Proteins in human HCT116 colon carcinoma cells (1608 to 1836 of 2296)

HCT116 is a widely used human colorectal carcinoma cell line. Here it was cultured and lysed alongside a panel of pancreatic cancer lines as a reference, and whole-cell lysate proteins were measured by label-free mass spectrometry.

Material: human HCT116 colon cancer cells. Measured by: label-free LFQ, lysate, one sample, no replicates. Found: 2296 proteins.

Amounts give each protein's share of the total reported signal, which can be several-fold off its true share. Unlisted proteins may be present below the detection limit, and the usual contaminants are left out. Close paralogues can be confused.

  NRDC, Nardilysin [O43847] — 33 ppm
  MAP2K2, Dual specificity mitogen-activated protein kinase kinase 2 [P36507] — 33 ppm
  THOC2, THO complex subunit 2 [Q8NI27] — 33 ppm
  TIMM8A, Mitochondrial import inner membrane translocase subunit Tim8 A [O60220] — 33 ppm
  MRPL15, Large ribosomal subunit protein uL15m [Q9P015] — 33 ppm
  GDF15, Growth/differentiation factor 15 [Q99988] — 33 ppm
  ACAA1, 3-ketoacyl-CoA thiolase, peroxisomal [P09110] — 33 ppm
  PITPNA, Phosphatidylinositol transfer protein alpha isoform [Q00169] — 33 ppm
  SDF2L1, Stromal cell-derived factor 2-like protein 1 [Q9HCN8] — 33 ppm
  NT5C2, Cytosolic purine 5'-nucleotidase [P49902] — 33 ppm
  GNL2, Nucleolar GTP-binding protein 2 [Q13823] — 33 ppm
  TIPRL, TIP41-like protein [O75663] — 33 ppm
  GNG12, Guanine nucleotide-binding protein G(I)/G(S)/G(O) subunit gamma-12 [Q9UBI6] — 33 ppm
  UCK2, Uridine-cytidine kinase 2 [Q9BZX2] — 33 ppm
  PPP6C, Serine/threonine-protein phosphatase 6 catalytic subunit [O00743] — 33 ppm
  TOMM5, Mitochondrial import receptor subunit TOM5 homolog [Q8N4H5] — 33 ppm
  PRPF6, Pre-mRNA-processing factor 6 [O94906] — 33 ppm
  ST14, Suppressor of tumorigenicity 14 protein [Q9Y5Y6] — 33 ppm
  ZPR1, Zinc finger protein ZPR1 [O75312] — 33 ppm
  SPAG9, C-Jun-amino-terminal kinase-interacting protein 4 [O60271] — 32 ppm
  RBM22, Pre-mRNA-splicing factor RBM22 [Q9NW64] — 32 ppm
  LZIC, Protein LZIC [Q8WZA0] — 32 ppm
  OCIAD2, OCIA domain-containing protein 2 [Q56VL3] — 32 ppm
  SUMF2, Inactive C-alpha-formylglycine-generating enzyme 2 [Q8NBJ7] — 32 ppm
  RANBP3, Ran-binding protein 3 [Q9H6Z4] — 32 ppm
  NOSIP, Nitric oxide synthase-interacting protein [Q9Y314] — 32 ppm
  CZIB, CXXC motif containing zinc binding protein [Q9NWV4] — 32 ppm
  FAHD1, Oxaloacetate tautomerase FAHD1, mitochondrial [Q6P587] — 32 ppm
  FBXO2, F-box only protein 2 [Q9UK22] — 32 ppm
  GCLM, Glutamate--cysteine ligase regulatory subunit [P48507] — 31 ppm
  POR, NADPH--cytochrome P450 reductase [P16435] — 31 ppm
  PDCD11, Protein RRP5 homolog [Q14690] — 31 ppm
  DDX56, Probable ATP-dependent RNA helicase DDX56 [Q9NY93] — 31 ppm
  KRI1, Protein KRI1 homolog [Q8N9T8] — 31 ppm
  NXN, Nucleoredoxin [Q6DKJ4] — 31 ppm
  LAMP2, Lysosome-associated membrane glycoprotein 2 [P13473] — 31 ppm
  UBE2H, Ubiquitin-conjugating enzyme E2 H [P62256] — 31 ppm
  CIAO2B, Cytosolic iron-sulfur assembly component 2B [Q9Y3D0] — 31 ppm
  CHMP2A, Charged multivesicular body protein 2a [O43633] — 31 ppm
  DLG1/DLG4, Disks large homolog 1 [Q12959] — 31 ppm
  AP3B1/AP3B2, AP-3 complex subunit beta-1 [O00203] — 31 ppm
  AAMP, Angio-associated migratory cell protein [Q13685] — 30 ppm
  AP1M1, AP-1 complex subunit mu-1 [Q9BXS5] — 30 ppm
  LARP4B, La-related protein 4B [Q92615] — 30 ppm
  ZNF622, Cytoplasmic 60S subunit biogenesis factor ZNF622 [Q969S3] — 30 ppm
  PPFIBP1/PPFIBP2, Liprin-beta-1 [Q86W92] — 30 ppm
  TBRG4, FAST kinase domain-containing protein 4 [Q969Z0] — 30 ppm
  UROD, Uroporphyrinogen decarboxylase [P06132] — 30 ppm
  SRPRB, Signal recognition particle receptor subunit beta [Q9Y5M8] — 30 ppm
  RABGGTB, Geranylgeranyl transferase type-2 subunit beta [P53611] — 30 ppm
  GYG1, Glycogenin-1 [P46976] — 30 ppm
  U2SURP, U2 snRNP-associated SURP motif-containing protein [O15042] — 30 ppm
  EXOSC3, Exosome complex component RRP40 [Q9NQT5] — 30 ppm
  SEC61A1/SEC61A2, Protein transport protein Sec61 subunit alpha isoform 1 [P61619] — 30 ppm
  RNF40, E3 ubiquitin-protein ligase BRE1B [O75150] — 30 ppm
  HDGFL2, Hepatoma-derived growth factor-related protein 2 [Q7Z4V5] — 30 ppm
  RAB8A/RAB3B/RAB3C, Ras-related protein Rab-8A [P61006] — 30 ppm
  CHERP, Calcium homeostasis endoplasmic reticulum protein [Q8IWX8] — 30 ppm
  UQCRQ, Cytochrome b-c1 complex subunit 8 [O14949] — 30 ppm
  TIGAR, Fructose-2,6-bisphosphatase TIGAR [Q9NQ88] — 29 ppm
  MAOB, Amine oxidase [flavin-containing] B [P27338] — 29 ppm
  SRPK1, SRSF protein kinase 1 [Q96SB4] — 29 ppm
  CLINT1, Clathrin interactor 1 [Q14677] — 29 ppm
  MGST3, Glutathione S-transferase 3, mitochondrial [O14880] — 29 ppm
  POLDIP2, Polymerase delta-interacting protein 2 [Q9Y2S7] — 29 ppm
  ASPH, Aspartyl/asparaginyl beta-hydroxylase [Q12797] — 29 ppm
  CTSA, Lysosomal protective protein [P10619] — 29 ppm
  SPATS2L, SPATS2-like protein [Q9NUQ6] — 29 ppm
  FERMT2, Fermitin family homolog 2 [Q96AC1] — 29 ppm
  GOLPH3, Golgi phosphoprotein 3 [Q9H4A6] — 29 ppm
  LHPP, Phospholysine phosphohistidine inorganic pyrophosphate phosphatase [Q9H008] — 29 ppm
  CAMK2D, Calcium/calmodulin-dependent protein kinase type II subunit delta [Q13557] — 29 ppm
  POLR2A, DNA-directed RNA polymerase II subunit RPB1 [P24928] — 29 ppm
  CISD1, CDGSH iron-sulfur domain-containing protein 1 [Q9NZ45] — 29 ppm
  PCYT2, Ethanolamine-phosphate cytidylyltransferase [Q99447] — 29 ppm
  PITRM1, Presequence protease, mitochondrial [Q5JRX3] — 29 ppm
  ARMT1, Damage-control phosphatase ARMT1 [Q9H993] — 29 ppm
  ACACA/ACACB, Acetyl-CoA carboxylase 1 [Q13085] — 29 ppm
  HDAC2, Histone deacetylase 2 [Q92769] — 29 ppm
  SNX5, Sorting nexin-5 [Q9Y5X3] — 29 ppm
  YARS2, Tyrosine--tRNA ligase, mitochondrial [Q9Y2Z4] — 29 ppm
  ACAD9, Complex I assembly factor ACAD9, mitochondrial [Q9H845] — 29 ppm
  KPNA3, Importin subunit alpha-4 [O00505] — 29 ppm
  TP53BP1, TP53-binding protein 1 [Q12888] — 29 ppm
  NIF3L1, NIF3-like protein 1 [Q9GZT8] — 29 ppm
  ATP6V1G1/ATP6V1G2, V-type proton ATPase subunit G 1 [O75348] — 29 ppm
  NUP62, Nuclear pore glycoprotein p62 [P37198] — 29 ppm
  GPATCH4, G patch domain-containing protein 4 [Q5T3I0] — 28 ppm
  RHOG/RHOJ/RHOQ, Rho-related GTP-binding protein RhoG [P84095] — 28 ppm
  EMD, Emerin [P50402] — 28 ppm
  ABCF2, ATP-binding cassette sub-family F member 2 [Q9UG63] — 28 ppm
  COPS5, COP9 signalosome complex subunit 5 [Q92905] — 28 ppm
  DNTTIP2, Deoxynucleotidyltransferase terminal-interacting protein 2 [Q5QJE6] — 28 ppm
  PDCD2L, Programmed cell death protein 2-like [Q9BRP1] — 28 ppm
  MRPL38, Large ribosomal subunit protein mL38 [Q96DV4] — 28 ppm
  NUCB1, Nucleobindin-1 [Q02818] — 28 ppm
  PPIL4, Peptidyl-prolyl cis-trans isomerase-like 4 [Q8WUA2] — 28 ppm
  KTN1/MARF1, Kinectin [Q86UP2] — 28 ppm
  NOL11, Nucleolar protein 11 [Q9H8H0] — 28 ppm
  PDXDC1/PDXDC2P, Pyridoxal-dependent decarboxylase domain-containing protein 1 [Q6P996] — 28 ppm
  MTDH, Protein LYRIC [Q86UE4] — 28 ppm
  TECR, Very-long-chain enoyl-CoA reductase [Q9NZ01] — 28 ppm
  MRRF, Ribosome-recycling factor, mitochondrial [Q96E11] — 28 ppm
  CSK/MATK, Tyrosine-protein kinase CSK [P41240] — 27 ppm
  ATP1B1, Sodium/potassium-transporting ATPase subunit beta-1 [P05026] — 27 ppm
  CDK11B/CDK11A, Cyclin-dependent kinase 11B [P21127] — 27 ppm
  NOP53, Ribosome biogenesis protein NOP53 [Q9NZM5] — 27 ppm
  MRPS26, Small ribosomal subunit protein mS26 [Q9BYN8] — 27 ppm
  KDM3B, Lysine-specific demethylase 3B [Q7LBC6] — 27 ppm
  NCOA5, Nuclear receptor coactivator 5 [Q9HCD5] — 27 ppm
  DIMT1, Dimethyladenosine transferase [Q9UNQ2] — 27 ppm
  PPT1, Palmitoyl-protein thioesterase 1 [P50897] — 27 ppm
  HMGN1, Non-histone chromosomal protein HMG-14 [P05114] — 27 ppm
  GGH, Gamma-glutamyl hydrolase [Q92820] — 27 ppm
  ACBD3, Golgi resident protein GCP60 [Q9H3P7] — 27 ppm
  ARF6, ADP-ribosylation factor 6 [P62330] — 27 ppm
  ENO2, Gamma-enolase [P09104] — 27 ppm
  NFKB2, Nuclear factor NF-kappa-B p100 subunit [Q00653] — 27 ppm
  LIMS1/LIMS3, LIM and senescent cell antigen-like-containing domain protein 1 [P48059] — 27 ppm
  WDR18, WD repeat-containing protein 18 [Q9BV38] — 27 ppm
  POLR1D, DNA-directed RNA polymerases I and III subunit RPAC2 [P0DPB6] — 27 ppm
  NUP107, Nuclear pore complex protein Nup107 [P57740] — 27 ppm
  TSNAX, Translin-associated protein X [Q99598] — 27 ppm
  RHEB, GTP-binding protein Rheb [Q15382] — 26 ppm
  TBCE/CHTF18, Tubulin-specific chaperone E [Q15813] — 26 ppm
  NDUFS2, NADH dehydrogenase [ubiquinone] iron-sulfur protein 2, mitochondrial [O75306] — 26 ppm
  NAA25, N-alpha-acetyltransferase 25, NatB auxiliary subunit [Q14CX7] — 26 ppm
  PLCB3, 1-phosphatidylinositol 4,5-bisphosphate phosphodiesterase beta-3 [Q01970] — 26 ppm
  KRR1, KRR1 small subunit processome component homolog [Q13601] — 26 ppm
  SRP54, Signal recognition particle subunit SRP54 [P61011] — 26 ppm
  RAD23A, UV excision repair protein RAD23 homolog A [P54725] — 26 ppm
  KPNA1, Importin subunit alpha-5 [P52294] — 26 ppm
  PGRMC2, Membrane-associated progesterone receptor component 2 [O15173] — 26 ppm
  IGBP1, Immunoglobulin-binding protein 1 [P78318] — 26 ppm
  ATP6V1H, V-type proton ATPase subunit H [Q9UI12] — 26 ppm
  HLA-C, HLA class I histocompatibility antigen, C alpha chain [P10321] — 26 ppm
  HTATSF1, 17S U2 SnRNP complex component HTATSF1 [O43719] — 26 ppm
  GIT1/GIT2, ARF GTPase-activating protein GIT1 [Q9Y2X7] — 26 ppm
  OGT, UDP-N-acetylglucosamine--peptide N-acetylglucosaminyltransferase 110 kDa subunit [O15294] — 26 ppm
  SDSL, Serine dehydratase-like [Q96GA7] — 26 ppm
  NOL7, U3 small nucleolar RNA-associated protein NOL7 [Q9UMY1] — 26 ppm
  MRPS35, Small ribosomal subunit protein mS35 [P82673] — 26 ppm
  ABCF3, ATP-binding cassette sub-family F member 3 [Q9NUQ8] — 26 ppm
  GNL1, Guanine nucleotide-binding protein-like 1 [P36915] — 26 ppm
  NUFIP2, FMR1-interacting protein NUFIP2 [Q7Z417] — 25 ppm
  MRPL46, Large ribosomal subunit protein mL46 [Q9H2W6] — 25 ppm
  MRPS18B, Small ribosomal subunit protein mS40 [Q9Y676] — 25 ppm
  FNTA, Protein farnesyltransferase/geranylgeranyltransferase type-1 subunit alpha [P49354] — 25 ppm
  SRXN1, Sulfiredoxin-1 [Q9BYN0] — 25 ppm
  MTHFS, 5-formyltetrahydrofolate cyclo-ligase [P49914] — 25 ppm
  COLGALT1, Procollagen galactosyltransferase 1 [Q8NBJ5] — 25 ppm
  NAE1, NEDD8-activating enzyme E1 regulatory subunit [Q13564] — 25 ppm
  SLC16A1, Monocarboxylate transporter 1 [P53985] — 25 ppm
  GLRX5, Glutaredoxin-related protein 5, mitochondrial [Q86SX6] — 25 ppm
  PARN, Poly(A)-specific ribonuclease PARN [O95453] — 25 ppm
  PCID2, PCI domain-containing protein 2 [Q5JVF3] — 25 ppm
  LSM12, Protein LSM12 [Q3MHD2] — 25 ppm
  MRPL4, Large ribosomal subunit protein uL4m [Q9BYD3] — 25 ppm
  NUP160, Nuclear pore complex protein Nup160 [Q12769] — 25 ppm
  UBA3, NEDD8-activating enzyme E1 catalytic subunit [Q8TBC4] — 25 ppm
  GNG5, Guanine nucleotide-binding protein G(I)/G(S)/G(O) subunit gamma-5 [P63218] — 25 ppm
  GNAI1, Guanine nucleotide-binding protein G(i) subunit alpha-1 [P63096] — 25 ppm
  QTRT2, Queuine tRNA-ribosyltransferase accessory subunit 2 [Q9H974] — 25 ppm
  SLC39A14, Metal cation symporter ZIP14 [Q15043] — 25 ppm
  MAPK14, Mitogen-activated protein kinase 14 [Q16539] — 25 ppm
  ASF1B, Histone chaperone ASF1B [Q9NVP2] — 25 ppm
  WDHD1, WD repeat and HMG-box DNA-binding protein 1 [O75717] — 25 ppm
  MRPL49, Large ribosomal subunit protein mL49 [Q13405] — 25 ppm
  DDAH1, N(G),N(G)-dimethylarginine dimethylaminohydrolase 1 [O94760] — 25 ppm
  HCCS, Holocytochrome c-type synthase [P53701] — 24 ppm
  PAPOLA/PAPOLB/PAPOLG, Poly(A) polymerase alpha [P51003] — 24 ppm
  ERRFI1, ERBB receptor feedback inhibitor 1 [Q9UJM3] — 24 ppm
  SLC16A3, Monocarboxylate transporter 4 [O15427] — 24 ppm
  NDUFA13, NADH dehydrogenase [ubiquinone] 1 alpha subcomplex subunit 13 [Q9P0J0] — 24 ppm
  PPP4C, Serine/threonine-protein phosphatase 4 catalytic subunit [P60510] — 24 ppm
  WRNIP1, ATPase WRNIP1 [Q96S55] — 24 ppm
  LARP7, La-related protein 7 [Q4G0J3] — 24 ppm
  CSTF1, Cleavage stimulation factor subunit 1 [Q05048] — 24 ppm
  THUMPD3, tRNA (guanine(6)-N(2))-methyltransferase THUMP3 [Q9BV44] — 24 ppm
  SRP19, Signal recognition particle 19 kDa protein [P09132] — 24 ppm
  BAZ1B, Tyrosine-protein kinase BAZ1B [Q9UIG0] — 24 ppm
  ABCF1, ATP-binding cassette sub-family F member 1 [Q8NE71] — 24 ppm
  PRIM1, DNA primase small subunit [P49642] — 24 ppm
  CDCP1, CUB domain-containing protein 1 [Q9H5V8] — 24 ppm
  BAIAP2L1, BAR/IMD domain-containing adapter protein 2-like 1 [Q9UHR4] — 24 ppm
  AP2A2, AP-2 complex subunit alpha-2 [O94973] — 24 ppm
  EIF2B2, Translation initiation factor eIF2B subunit beta [P49770] — 24 ppm
  CPT1A, Carnitine O-palmitoyltransferase 1, liver isoform [P50416] — 24 ppm
  LUC7L, Putative RNA-binding protein Luc7-like 1 [Q9NQ29] — 24 ppm
  GPD1L, Glycerol-3-phosphate dehydrogenase 1-like protein [Q8N335] — 24 ppm
  PTGR2, Prostaglandin reductase 2 [Q8N8N7] — 24 ppm
  OGFR, Opioid growth factor receptor [Q9NZT2] — 24 ppm
  CDH3, Cadherin-3 [P22223] — 24 ppm
  LAMTOR1, Ragulator complex protein LAMTOR1 [Q6IAA8] — 24 ppm
  TERF2IP, Telomeric repeat-binding factor 2-interacting protein 1 [Q9NYB0] — 23 ppm
  POLR2C, DNA-directed RNA polymerase II subunit RPB3 [P19387] — 23 ppm
  MRPS27, Small ribosomal subunit protein mS27 [Q92552] — 23 ppm
  MAGED2/TRO, Melanoma-associated antigen D2 [Q9UNF1] — 23 ppm
  HEXA, Beta-hexosaminidase subunit alpha [P06865] — 23 ppm
  KLC2, Kinesin light chain 2 [Q9H0B6] — 23 ppm
  ZC3HAV1, Zinc finger CCCH-type antiviral protein 1 [Q7Z2W4] — 23 ppm
  PRPSAP2, Phosphoribosyl pyrophosphate synthase-associated protein 2 [O60256] — 23 ppm
  NUP35, Nucleoporin NUP35 [Q8NFH5] — 23 ppm
  PPP4R1, Serine/threonine-protein phosphatase 4 regulatory subunit 1 [Q8TF05] — 23 ppm
  UTP3, Something about silencing protein 10 [Q9NQZ2] — 23 ppm
  GBF1, Golgi-specific brefeldin A-resistance guanine nucleotide exchange factor 1 [Q92538] — 23 ppm
  CRIP2, Cysteine-rich protein 2 [P52943] — 23 ppm
  NIPSNAP2, Protein NipSnap homolog 2 [O75323] — 23 ppm
  DR1, Protein Dr1 [Q01658] — 23 ppm
  EIF1B, Eukaryotic translation initiation factor 1b [O60739] — 23 ppm
  PRRC2C, Protein PRRC2C [Q9Y520] — 23 ppm
  C12orf57, Protein C10 [Q99622] — 23 ppm
  HNRNPLL, Heterogeneous nuclear ribonucleoprotein L-like [Q8WVV9] — 23 ppm
  HMGN5, High mobility group nucleosome-binding domain-containing protein 5 [P82970] — 23 ppm
  MRPL37, Large ribosomal subunit protein mL37 [Q9BZE1] — 23 ppm
  TXLNA, Alpha-taxilin [P40222] — 23 ppm
  FAF1, FAS-associated factor 1 [Q9UNN5] — 23 ppm
  DIABLO, Diablo IAP-binding mitochondrial protein [Q9NR28] — 23 ppm
  PRPF3, U4/U6 small nuclear ribonucleoprotein Prp3 [O43395] — 23 ppm
  AP1M2, AP-1 complex subunit mu-2 [Q9Y6Q5] — 23 ppm
  NUP58, Nucleoporin p58/p45 [Q9BVL2] — 23 ppm
  UBE2T, Ubiquitin-conjugating enzyme E2 T [Q9NPD8] — 23 ppm
  ARFIP1, Arfaptin-1 [P53367] — 23 ppm
  C11orf54, Ester hydrolase C11orf54 [Q9H0W9] — 23 ppm
  HK2/HK3, Hexokinase-2 [P52789] — 22 ppm
  UBE2S, Ubiquitin-conjugating enzyme E2 S [Q16763] — 22 ppm
  MRPL10, Large ribosomal subunit protein uL10m [Q7Z7H8] — 22 ppm
  TRAPPC3, Trafficking protein particle complex subunit 3 [O43617] — 22 ppm
  EXOSC9, Exosome complex component RRP45 [Q06265] — 22 ppm